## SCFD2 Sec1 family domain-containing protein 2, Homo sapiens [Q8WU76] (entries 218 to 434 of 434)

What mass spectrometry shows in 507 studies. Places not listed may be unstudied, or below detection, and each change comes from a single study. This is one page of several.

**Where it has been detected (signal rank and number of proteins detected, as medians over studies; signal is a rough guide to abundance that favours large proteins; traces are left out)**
• SW1990 cells  #3800 of 7000 (1 study)
• A-498 cells  #3900 of 7400 (1 study)
• JeKo-1 cells  #3400 of 5500 (1 study)
• breast  #3900 of 7300 (1 study)
• ARPE-19 cells  #4200 of 8300 (1 study)
• T-REx-293 cells  #4300 of 8900 (1 study)
• AML cells  #3500 of 6000 (3 studies, 2600 to 4600)
• MDA-MB-231 cells  #3800 of 7000 (9 studies, middle half 2900 to 4400)
• iPSC-derived astrocytes (Homo sapiens with JC polyomavirus)  #4000 of 7600 (1 study)
• DKFZ-BT40 cells  #3500 of 5600 (1 study)
• jejunal enteroids  #3800 of 6700 (1 study)
• A549 cells (Homo sapiens with Influenza A virus)  #4300 of 8800 (2 studies, 4100 to 4600)
• lung tumor  #3500 of 5900 (2 studies, 3300 to 3800)
• bile duct  #3100 of 4600 (1 study)
• HFFF-TERT fibroblasts  #3800 of 6900 (2 studies, 3800 to 3900)
• BE(2)-C cells  #4000 of 7400 (1 study)
• cortical organoids  #3200 of 4800 (1 study)
• mobilized peripheral blood CD34+ cells  #4200 of 8300 (1 study)
• colon organoids  #4000 of 7500 (1 study)
• T24 cells  #4100 of 7700 (2 studies, 3800 to 4300)
• transplanted colon organoids  #3800 of 6700 (1 study)
• TEX cells  #3800 of 6800 (1 study)
• prefrontal cortex  #4300 of 8500 (1 study)
• induced pluripotent stem cells  #4100 of 7900 (11 studies, middle half 3400 to 5200)
• SNU-423 cells  #3800 of 6600 (1 study)
• Caco-2 cells  #4000 of 7400 (1 study)
• embryonic stem cells  #4000 of 7200 (5 studies, 3000 to 5000)
• pancreatic tumor  #4200 of 8200 (2 studies, 3800 to 4700)
• OCI-Ly1 cells  #4200 of 7900 (1 study)
• MCF7 cells  #4100 of 7800 (10 studies, middle half 3800 to 4500)
• iPSC-derived astrocytes  #3900 of 6800 (4 studies, 2000 to 4100)
• THP-1 cells  #3500 of 5500 (2 studies, 3300 to 3700)
• U-87 MG cells  #4200 of 7900 (2 studies, 3600 to 4800)
• Ewing sarcoma cells  #4000 of 7300 (1 study)
• EOL-1 cells  #3600 of 5900 (1 study)
• Hep3B2.1-7 cells  #3800 of 6600 (1 study)
• Caco-2 cells (Homo sapiens with Severe acute respiratory syndrome coronavirus 2)  #4100 of 7400 (1 study)
• THP-1 macrophages (Homo sapiens with Vaccinia virus)  #4000 of 7200 (1 study)
• exocrine pancreas parenchyma  #3600 of 5900 (1 study)
• cultured cancer cells  #4300 of 8300 (1 study)
• JJN-3 cells  #4400 of 8400 (1 study)
• KG-1a cells  #3700 of 6000 (1 study)
• neutrophils  #3400 of 5000 (1 study)
• kidney cortex  #3800 of 6200 (1 study)
• H4 cells  #3400 of 5100 (1 study)
• liver endothelial cells  #4400 of 8400 (1 study)
• AsPC-1 cells  #3900 of 6700 (1 study)
• melanoma  #4100 of 7400 (2 studies, 3900 to 4300)
• gingival fibroblasts (Homo sapiens with Human alphaherpesvirus 1)  #3500 of 5200 (1 study)
• NCI-H929 cells  #4400 of 8500 (1 study)
• intestinal organoid monolayers (Homo sapiens with microbial community)  #3800 of 6300 (1 study)
• iPSC-derived myoblasts  #3600 of 5700 (1 study)
• HEK293 Flp-In cells  #4400 of 8400 (1 study)
• H441 cells  #4200 of 7700 (2 studies, 4200 to 4300)
• kidney tubulointerstitium  #4000 of 6800 (1 study)
• cardiac endothelial cells  #4400 of 8400 (1 study)
• HAP1 cells  #4100 of 7100 (9 studies, middle half 3800 to 4300)
• HFFF-TERT fibroblasts (Homo sapiens with Vaccinia virus)  #4000 of 6900 (2 studies, 4000 to 4100)
• T-ALL cells  #4200 of 7500 (1 study)
• WM239A cells  #4100 of 7200 (1 study)
• HEK293T cells (Homo sapiens with Severe acute respiratory syndrome coronavirus 2)  #3500 of 5200 (1 study)
• BT-549 cells  #4100 of 7000 (1 study)
• colorectal adenoma  #3500 of 5200 (2 studies, 3500 to 3600)
• Ramos cells  #4000 of 6700 (2 studies, 3700 to 4400)
• dermal microvascular endothelial cells  #4000 of 6500 (1 study)
• SH-SY5Y cells  #4300 of 7500 (10 studies, middle half 4000 to 4600)
• enteroids  #3900 of 6300 (1 study)
• LP-1 cells  #4500 of 8100 (1 study)
• HCT-15 cells  #3600 of 5400 (1 study)
• synovial membrane  #4100 of 7000 (1 study)
• iPSC-derived cortical neurons  #3700 of 5500 (2 studies, 3000 to 4300)
• intestinal epithelial cell monolayers  #3700 of 5500 (1 study)
• HFFF-TERT fibroblasts (Homo sapiens with Human betaherpesvirus 5)  #4200 of 7000 (2 studies, 4100 to 4300)
• aortic endothelial cells  #4600 of 8600 (1 study)
• HEK293 cells  #4300 of 7300 (14 studies, middle half 4000 to 5200)
• osteosarcoma cells  #4200 of 7100 (1 study)
• THP-1 macrophages  #3700 of 5500 (3 studies, 2800 to 4200)
• lung adenocarcinoma cells  #4200 of 7100 (2 studies, 3500 to 5000)
• monocyte-derived macrophages  #3800 of 5700 (3 studies, 2400 to 3800)
• MV4-11 cells  #4100 of 6700 (3 studies, 3900 to 4200)
• SK-N-BE(2) cells (Homo sapiens with Human alphaherpesvirus 3)  #3800 of 5600 (1 study)
• AMO-1 cells  #3700 of 5300 (1 study)
• gastric cancer cell lines  #4400 of 7500 (1 study)
• A549 cells  #4400 of 7500 (13 studies, middle half 4000 to 4400)
• HCT116 cells  #4300 of 7200 (11 studies, middle half 3600 to 5000)
• KM12L4a cells  #3800 of 5600 (1 study)
• iPSC-derived midbrain dopaminergic neurons  #4200 of 6800 (2 studies, 3500 to 4900)
• memory T cells  #3800 of 5500 (1 study)
• CA1 region of hippocampus  #3700 of 5300 (1 study)
• Ewing sarcoma xenograft tumors (Homo sapiens with Mus musculus)  #3800 of 5600 (1 study)
• A2780 cells  #4400 of 7600 (2 studies, 4300 to 4600)
• induced hepatocytes  #3900 of 5900 (1 study)
• giant cell tumor of bone cells  #4300 of 7000 (1 study)
• A549 cells (Homo sapiens with Simian adenovirus Y25 with Severe acute respiratory syndrome coronavirus 2)  #4100 of 6400 (1 study)
• jejunal mucosa  #4100 of 6400 (1 study)
• lung endothelial cells  #4700 of 8500 (1 study)
• kidney endothelial cells  #4700 of 8500 (1 study)
• colon cancer cells  #4000 of 6100 (1 study)
• Mono-Mac-6 cells  #4000 of 6000 (1 study)
• HT-29 cells  #4900 of 9100 (3 studies, 4500 to 5400)
• RKO cells  #4200 of 6600 (2 studies, 3300 to 5100)
• GP2d cells  #4000 of 6200 (1 study)
• PLB-985 cells  #4000 of 5900 (1 study)
• OCI-AML5 cells  #4000 of 5900 (1 study)
• brain endothelial cells  #4800 of 8500 (1 study)
• U2OS cells  #4400 of 7400 (9 studies, middle half 3100 to 4600)
• PL-21 cells  #3900 of 5700 (1 study)
• HaCaT cells  #4900 of 9000 (2 studies, 4600 to 5200)
• SK-N-BE(2) cells  #4200 of 6600 (2 studies, 3700 to 4700)
• DLD-1 cells  #5000 of 9300 (2 studies, 4400 to 5700)
• tumor pericytes  #3900 of 5600 (1 study)
• SD-1 cells  #3900 of 5700 (1 study)
• myocardium  #4000 of 6000 (1 study)
• VCaP cells  #4400 of 7100 (1 study)
• DU145 cells  #4100 of 6200 (2 studies, 3900 to 4300)
• OCI-AML3 cells  #4100 of 6000 (1 study)
• MM6 cells  #4000 of 5900 (1 study)
• NCI-H1568 cells  #4400 of 7200 (1 study)
• KBM-7 cells  #4600 of 7500 (1 study)
• trophectoderm-like cells  #4900 of 8600 (1 study)
• MEL202 R625G-DEG cells  #4700 of 7900 (1 study)
• neural progenitor cells  #4000 of 5700 (3 studies, 1400 to 4000)
• pancreatic cancer cells  #4400 of 7000 (2 studies, 4200 to 4600)
• GAMG cells  #4300 of 6600 (1 study)
• double-positive cells  #4000 of 5800 (1 study)
• NCI-H2030 cells  #4200 of 6200 (1 study)
• iPSC-derived retinal pigment epithelium  #4600 of 7600 (1 study)
• HEK293T cells  #4600 of 7300 (14 studies, middle half 3800 to 4900)
• KG-1 cells  #4100 of 6000 (1 study)
• HFFF2 cells (Homo sapiens with Human betaherpesvirus 5)  #4400 of 6800 (1 study)
• HFFF2 cells  #4400 of 6700 (1 study)
• OCI-AML2 cells  #4200 of 6100 (1 study)
• SNU-387 cells  #4300 of 6300 (2 studies, 3200 to 5300)
• RC-K8 cells  #4800 of 7800 (1 study)
• KM12 cells  #4500 of 6700 (1 study)
• H1299 cells  #4700 of 7500 (2 studies, 4500 to 5000)
• CD34+ hematopoietic stem/progenitor cells  #4600 of 7000 (1 study)
• 22Rv1 cells  #4500 of 6700 (3 studies, 3000 to 4800)
• SK-MEL-2 cells  #4500 of 6600 (1 study)
• U937 cells  #4400 of 6400 (1 study)
• OECM-1 cells  #4500 of 6700 (1 study)
• cervical squamous cell carcinoma cells  #4400 of 6300 (1 study)
• microglia  #4700 of 7200 (1 study)
• colorectal tumor  #5600 of 10000 (1 study)
• lymphoma cell lines  #5400 of 9100 (1 study)
• SW620 cells  #4700 of 6800 (3 studies, 4300 to 4900)
• EA.hy926 cells  #5000 of 7900 (2 studies, 4100 to 6000)
• Flp-In 293 cells  #5000 of 7700 (1 study)
• OPM-2 cells  #5300 of 8100 (1 study)
• A375 cells  #5700 of 9000 (1 study)
• Flp-In T-REx 293 cells  #5600 of 8300 (1 study)
• embryoid bodies  #6300 of 9500 (1 study)

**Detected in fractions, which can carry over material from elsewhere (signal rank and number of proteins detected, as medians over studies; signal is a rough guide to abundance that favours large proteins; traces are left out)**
• HEK293T cells, REEP5-positive ER membrane vesicles  #380 of 3700 (1 study)
• PC-3 cells, membranes  #730 of 4600 (1 study)
• K562 cells, mitochondria  #860 of 3100 (1 study)
• fibroblasts, organelles  #1300 of 6700 (1 study)
• fibroblasts, organelles (Homo sapiens with Murine respirovirus)  #1500 of 6700 (1 study)
• K562 cells, NP-40-soluble fraction  #1600 of 5400 (1 study)
• fibroblasts, nucleus (Homo sapiens with Murine respirovirus)  #1900 of 6600 (1 study)
• IMR-90 cells, insoluble fraction  #2100 of 7300 (1 study)

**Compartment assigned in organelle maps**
• endoplasmic reticulum  Flp-In 293 cells, MRC-5 cells, liver, HEK293 cells, SGBS adipocytes, iNeurons, CFBE41o- cells

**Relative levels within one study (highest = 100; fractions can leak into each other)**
• HCC1419 cells 100, MDA-MB-157 cells 69, CAL-51 cells 66, BT-20 cells 63, down to SUM149PT cells 31
• hepatic stellate cells 100, hepatocytes 97, liver sinusoidal endothelial cells 15
• foreskin fibroblasts 100, embryoid bodies 47, embryonic stem cells 44
• ME-1 cells 100, Kasumi-1 cells 72, HEL92.1.7 cells 69, SET-2 cells 62, down to RS4;11 cells 22
• RPMI-7951 cells 100, G-361 cells 74, SH-4 cells 71, SK-MEL-1 cells 61, down to A375 cells 12
• Jurkat cells 100, SK-N-AS cells 64, CAL-33 cells 51, HEK293T cells 46
• Jurkat cells 100, K562 cells 98, LPS141 cells 70, SK-MEL-2 cells 70, down to MCF7 cells 48
• HPAC cells 100, MIA PaCa-2 cells 76, Panc 10.05 cells 61, SW1990 cells 51, down to PANC-1 cells 41
• fractions of HEK293T cells: REEP5-positive ER membrane vesicles 100, microsomes 11, whole 4
• fractions of HEK293T cells: SEC61b-positive ER membrane vesicles 100, microsomes 25, whole 12

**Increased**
• cultured human cancer cells carrying mutant p53 R273H; p53 and p62 double knockdown vs control shRNA: 1.5x (n=2)
• day-12 induced neurons derived from human H9 embryonic stem cells; ATG12 knockout vs wild type: 2.2x (n=3)
• human H9 embryonic stem cell-derived induced neurons at day 20 of differentiation; ATG12 knockout vs wild type: 1.3x (n=4)
• human iPSC-derived cardiomyocytes; day 60 vs day 5 of maturation, cTnC D65A mutant: 2.3x (n=3)
• human NGN3-inducible iPSC-derived neurons (NGN3m line) differentiated in culture; day 3 vs day 0 of doxycycline-induced NGN3 differentiation: 1.7x (n=3)
• human NGN3-inducible iPSC-derived neurons (NGN3m line) differentiated in culture; day 5 vs day 0 of doxycycline-induced NGN3 differentiation: 2.2x (n=3)
• human Ff-I01 iPSCs differentiated into hepatocyte-like cells in 2D culture; day 13 of differentiation vs day 0 iPSCs: 1.7x (n=3)
• human Ff-I01 iPSCs differentiated into hepatocyte-like cells in 2D culture; day 17 of differentiation vs day 0 iPSCs: 2.5x (n=2)
• human Ff-I01 iPSCs differentiated into hepatocyte-like cells in 2D culture; day 21 of differentiation vs day 0 iPSCs: 1.8x (n=3)
• human K562 chronic myeloid leukemia cells and their imatinib-resistant derivative ImR; imatinib-resistant ImR vs parental K562, both drug-free: 1.5x (n=4)
• pancreatic cells differentiated in vitro from human embryonic stem cell line HUES8; day 59 duct-like organoids vs day 13 pancreatic progenitors: 1.4x (n=3)
• human PC3 prostate cancer cells vs human RWPE-1 benign prostate epithelial cells; PC3 prostate cancer cells vs benign RWPE-1 cells, both in MEM: 2.2x (n=3)
• human SH-SY5Y neuroblastoma cells; differentiated vs undifferentiated, wild type: 1.7x (n=3)
• human WaGa Merkel cell carcinoma cells; TA shRNA knockdown vs no knockdown, both with doxycycline for 9 days: 1.8x (n=3)

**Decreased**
• primary B cells isolated from human peripheral blood and cultured; EBV infection (4 days) vs uninfected: 1.5x (n=3)
• primary B cells isolated from human peripheral blood and cultured; EBV infection (7 days) vs uninfected: 1.6x (n=3)
• cultured human cells (FamC set); Torin vs DMSO: 1.5x (n=4)
• human HEK293 Flp-In T-REx cells; ATP5MG-tFT expression vs no fusion protein: quantified only in no fusion (n=4)
• human induced pluripotent stem cells 201B7 vs human dermal fibroblasts HDF1388 in culture; iPSC 201B7 vs parental dermal fibroblasts: 1.6x (n=3)
• human Ff-I01 iPSCs differentiated into hepatocyte-like cells in 2D culture; day 4 of differentiation vs day 0 iPSCs: 1.6x (n=2)
• human jejunal enteroids derived from adult stem cells; apical-out suspension culture vs Matrigel culture, both in differentiation medium for 6 days: 1.7x (n=4)
• human K562 cells with SNORD91A gene inactivated; PMA vs untreated, in SNORD91A-inactivated cells: 1.5x (n=4)
• human MCF7 breast cancer cells; long-term estrogen-deprived (LTED) vs parental, both serum-starved and unstimulated: 1.7x (n=3)
• chromatin-enriched fraction of human H9 naive pluripotent stem cells; DNMT3L knockout vs wild type: 2x (n=3)
• formalin-fixed paraffin-embedded pancreas tissue from people; pancreatoblastoma vs normal: 1.5x (n=9)
• human PaTu-8902 pancreatic cancer cells; 500 nM brequinar (7 days) vs DMSO: 1.4x (n=3)
• human PaTu-8902 pancreatic cancer cells; 5 uM brequinar (7 days) vs DMSO: 1.6x (n=3)
• human SH-SY5Y neuroblastoma cells; retinoic acid (7 days) vs vehicle: 5.5x (n=3)

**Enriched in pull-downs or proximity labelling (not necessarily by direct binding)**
• anti-FLAG pull-downs from human 293FT cells; FLAG-SPSB1 pull-down vs empty vector pull-down: 6.7x (n=4)
• anti-FLAG pull-downs from human BT-12 atypical teratoid rhabdoid tumor cells; 3xFLAG-AMBRA1 pull-down vs 3xFLAG alone: 2.2x (n=5)
• GFP-nanobody pull-downs from human endothelial cells expressing mEGFP-tagged proteins; mEGFP-STXBP5 VAMP-like domain pull-down vs mEGFP alone: quantified only in VLD pull-down (n=3)
• anti-FLAG pull-downs from human HaCaT keratinocytes expressing FLAG-tagged dengue virus envelope protein; E273T envelope pull-down vs control pull-down: quantified only in HaCaT E273T (n=3)
• streptavidin pull-downs of biotinylated proteins from human T-REx Flp-In HEK293 cells expressing Flag-miniTurbo; miniTurbo-NEDD4-1 proximity labeling vs miniTurbo alone: 3.6x (n=2)
• GFP-Trap pull-downs from lentivirally transduced human HUVECs; mEGFP-SEC22B pull-down vs mEGFP alone pull-down: 75x (n=3)
• anti-GFP pull-downs from human MCF-7 cells overexpressing GFP-tagged proteins vs anti-GFP pull-downs from human MCF-7 cells overexpressing GFP; GFP-TSPN6 pull-down vs GFP alone: quantified only in GFP-TSPN6 (n=4)
• streptavidin pull-downs of biotinylated proteins from human MRC-5/hTERT lung fibroblasts expressing TurboID fusions; IFNAR2-TurboID vs Lyn11-GFP-TurboID, no IFN-α2: quantified only in IFNAR2 0 min (n=3)
• BioID proximity-labelled proteins from human T-REx HEK293 cells; NS4A BioID vs negative control: 10x (n=4)
• APEX2 proximity-labelling streptavidin pull-downs from human U2OS Flp-In T-REx cells expressing mitochondria-anchored FRB-FIS1; APEX2-ULK1-K46I vs APEX2 alone, both tethered to mitochondria: 3.1x (n=3)

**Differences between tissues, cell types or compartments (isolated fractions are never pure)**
• washed milk fat globules from human breast milk; milk fat globule membrane fraction vs intact milk fat globules: 5.3x higher (n=12)
• Homo sapiens; cancer-associated fibroblasts vs cancer cell lines: 1.8x higher (n=3)
• Homo sapiens CD4+ T cells; membrane/organelle fraction vs cytosol, resting cells: 6.4x higher (n=3)
• cortical brain tissue of healthy adult humans; isolated cerebral vessels vs bulk cortical tissue: 3.1x higher (n=4)
• Homo sapiens; foreskin fibroblasts vs H9 embryonic stem cells: 1.7x higher (n=3)
• Homo sapiens; foreskin fibroblasts vs HS980 embryonic stem cells: 2.3x higher (n=3)
• Homo sapiens; HepG2 cells vs PH5CH hepatocytes: 2.8x higher (n=3)
• Homo sapiens; liver sinusoidal endothelial cells vs hepatocytes: 5.9x lower (n=3)